**Eisosome protein sle1 (sle1), Schizosaccharomyces pombe**

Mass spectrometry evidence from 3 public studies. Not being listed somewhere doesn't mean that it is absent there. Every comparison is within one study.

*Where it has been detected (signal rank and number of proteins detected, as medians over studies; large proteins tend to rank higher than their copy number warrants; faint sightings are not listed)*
* cultured cells — #1800 of 3600 (1 study)

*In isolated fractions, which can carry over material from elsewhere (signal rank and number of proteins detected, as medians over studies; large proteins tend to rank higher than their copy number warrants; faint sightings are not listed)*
* cultured cells, culture medium — #540 of 2800 (1 study)

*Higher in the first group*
* Schizosaccharomyces pombe whole-cell lysates | phosphate-free medium for 8 h vs before starvation | 1.3-fold
* Schizosaccharomyces pombe whole-cell lysates | phosphate-free medium for 12 h vs before starvation | 1.3-fold
* Schizosaccharomyces pombe whole-cell lysates | phosphate-free medium for 24 h vs before starvation | 1.4-fold

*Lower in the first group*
* culture medium of Schizosaccharomyces pombe cells grown in defined synthetic medium for 12 h | phosphate starvation for 12 h vs phosphate-replete medium | 1.9-fold (n=3)